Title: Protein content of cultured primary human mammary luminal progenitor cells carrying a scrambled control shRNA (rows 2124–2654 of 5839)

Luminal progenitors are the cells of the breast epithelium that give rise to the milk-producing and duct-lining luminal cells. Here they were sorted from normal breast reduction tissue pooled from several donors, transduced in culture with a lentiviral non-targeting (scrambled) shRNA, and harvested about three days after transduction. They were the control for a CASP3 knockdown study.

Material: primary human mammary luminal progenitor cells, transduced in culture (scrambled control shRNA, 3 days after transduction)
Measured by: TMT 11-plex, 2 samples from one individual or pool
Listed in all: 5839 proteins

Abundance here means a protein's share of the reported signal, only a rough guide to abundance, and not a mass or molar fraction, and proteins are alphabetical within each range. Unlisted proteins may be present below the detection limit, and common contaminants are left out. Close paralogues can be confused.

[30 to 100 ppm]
AAK1
AAMDC
AAMP
AARSD1
AATF
ABCD3
ABHD10
ACSS2
ACYP1
ADAM9
ADD3
ADI1
ADISSP
ADO
ADPRS
AFAP1L2
AIF1L
AKT1
ALDH2
ALDH4A1
ANAPC7
ANKHD1
ANKZF1
ANP32E
AP2A2
AP3M1
APOL2
APOOL
ARAP1
ARF3
ARF5
ARF6
ARFIP2
ARGLU1
ARHGAP35
ARHGEF18
ARL2
ASPSCR1
ATAD1
ATAD3B
ATE1
ATP1B3
ATP2C1
ATP5F1E
ATXN10
AZGP1
BACC1
BAZ1A
BCAR3
BCL11B
BCL2L1
BID
BIN1
BIRC2
BIRC5
BOLA2
BRK1
BROX
BSDC1
BUD31
BYSL
C11orf68
C11orf98
CASK
CASP8
CASP9
CBFB
CCDC186
CCDC22
CCDC86
CCND1
CD14
CD274
CDC16
CDC27
CDC42EP1
CDCP1
CDH1
CDK2
CDK4
CDK6
CDR2L
CEP55
CHLSN
CHP1
CIAO1
CLASP1
CLNS1A
CLPP
CMBL
CMC2
CMTR1
CNOT1
CNPY3
COA7
COG2
COG4
COPG2
CORO2A
CRAT
CRELD2
CRTAP
CSNK1A1
CSNK1D
CSNK2A1
CTCF
CTH
CTPS2
CTSL
CWC15
CWC27
CYB5R1
CYC1
CZIB
DAP3
DCK
DCPS
DCTD
DCTN5
DCXR
DDI2
DDX19B
DDX23
DDX41
DDX47
DDX54
DFFA
DHPS
DHRS7
DHX38
DHX8
DIAPH2
DNAAF10
DNAJB12
DNAJC10
DNAJC2
DNMBP
DNPEP
DPYD
DSC2
DTX3L
ECI1
EIPR1
EMC1
ENOPH1
EOGT
EPB41L1
EPB41L5
EPS8
ERAP1
ERCC3
ERCC6L
ESF1
EXOC1
EXOSC6
EXOSC7
EXOSC9
FAF2
FAHD2A
FAM114A2
FAM162A
FAM83H
FAM98A
FCHO2
FDFT1
FNDC3B
FOXK1
FTL
FXR2
FYTTD1
GAK
GALK1
GALNT3
GALNT7
GAPVD1
GATAD2B
GATD3B
GBA1
GBP2
GET3
GGA1
GGH
GID8
GIT1
GLRX
GLYR1
GMPPA
GMPPB
GNAI3
GNAS
GNB2
GNE
GNPNAT1
GNS
GPHN
GTF2F1
GYS1
H2AC21
HECTD1
HEXA
HIBADH
HINT2
HM13
HMGA2
HNRNPLL
HOMER3
HSBP1
ICAM1
IDH3G
IFIT5
IGBP1
IGFBP7
IKBKB
ILKAP
ILVBL
IMPDH1
INPPL1
IPO7
IQGAP3
IST1
ITCH
ITGA5
ITSN1
IVD
JAK1
KDM3B
KGD4
KHDRBS3
KIF14
KIF15
KIF20B
KIFC1
KMT2A
KRR1
LACTB2
LDLR
LIMD1
LIN7C
LMAN2
LOXL2
LRSAM1
LSM3
LSM4
LSR
LUC7L
MAN2B1
MAP2K2
MAP2K3
MAPK3
MAPKAP1
MARK3
MBD1
MBD2
MCCC1
MCMBP
MECP2
METTL3
MLEC
MMP1
MMP14
MMP9
MRM3
MRPL14
MRPL15
MRPL19
MRPL22
MRPL41
MRPL44
MRPL45
MRPL9
MRPS35
MRPS7
MRRF
MTA3
MTIF2
MTR
MVB12A
MVK
MYEF2
MYG1
MYO1F
MYO5A
NADK2
NAGK
NCBP1
NCBP2
NCK1
NCLN
NCOA5
NCOR1
NDUFA9
NDUFAF2
NDUFB6
NDUFS2
NDUFS4
NEK9
NENF
NEXN
NF2
NFXL1
NHLRC2
NHSL3
NIP7
NLE1
NMD3
NOL11
NOL7
NOP16
NPTN
NQO2
NT5C2
NT5DC1
NUMB
NUP107
NUP133
NUP37
NUP58
OCRL
OSBPL9
PACS1
PAF1
PANK4
PAPSS2
PARVA
PAXX
PBRM1
PCYT2
PDCD4
PDE12
PDE4DIP
PDHX
PFN2
PGRMC1
PHF6
PHLDB1
PIK3C3
PINX1
PIP4K2A
PLEKHA7
PMPCB
PNKP
PNPLA6
PNPO
POFUT1
POGLUT3
POLR1C
POLR1E
POLR1G
POLR2C
POLR2D
POLR2E
POP1
POTEE
PPAN
PPIL3
PPIP5K2
PPM1A
PPM1F
PPP1CB
PPP1R9B
PPP6C
PPT1
PRC1
PRKACA
PRPS2
PRPSAP2
PRRC2B
PTBP3
PTK2
PTK7
PURA
PWP1
Q6ZSR9, Uncharacterized protein FLJ45252
QKI
QRICH1
RAB3GAP2
RAB5B
RABGAP1
RACGAP1
RAF1
RALB
RAP1GDS1
RAP2B
RARRES1
RBFOX2
RBM27
RBM6
RBMS2
RCOR1
REXO4
RFC2
RHOC
RHOG
RICTOR
RIF1
RNF2
RNGTT
RPIA
RPL36AL
RPRD1A
RRAS2
RRP15
RRP36
RRP9
RTF1
SACM1L
SAP30BP
SCAF11
SCO1
SCYL1
SCYL2
SEC24B
SEC61B
SEL1L
SELENOF
SEPTIN8
SETD7
SFXN3
SHC1
SHCBP1
SHMT1
SHROOM3
SIN3A
SLC16A3
SLC25A11
SLMAP
SLPI
SMAD3
SMAD4
SMARCA4
SMARCB1
SMN1
SNRPD1
SNRPG
SNU13
SP100
SPINT1
SPR
SPTLC1
SQSTM1
SRC
SRPRB
SRSF2
SRSF7
SSNA1
STAT5B
STK38
STK39
STRN4
STT3B
STX4
STX5
STXBP1
SUCLG1
SUMO1
SUN1
SUZ12
SYMPK
SYNRG
SZRD1
TACC2
TACO1
TAOK1
TATDN1
TAX1BP1
TAX1BP3
TBC1D2
TBL3
TDRKH
TGFB1
TGFB1I1
THOC6
TIMM13
TIMM50
TIMM8A
TIMM8B
TIMM9
TK1
TMX1
TMX3
TNIP1
TOLLIP
TOM1
TOM1L2
TP63
TPMT
TRAFD1
TRAPPC3
TRIM33
TRIP6
TRMT1
TSNAX
TST
TSTD1
TUBG1
TXNDC9
U2AF1
UBE2H
UBE2O
UBL4A
UBLCP1
UBQLN1
UIMC1
URI1
USP16
VAMP3
VAV2
VPS11
VPS16
VPS36
VRK1
WASH2P
WBP2
WDR11
WDR33
WDR46
WDR74
WDR75
WDR77
WIZ
XAB2
XRCC1
XRCC4
ZC3H4
ZC3H7A
ZC3HC1
ZFAND1
ZNF326
ZNF706
ZNF845
ZRANB2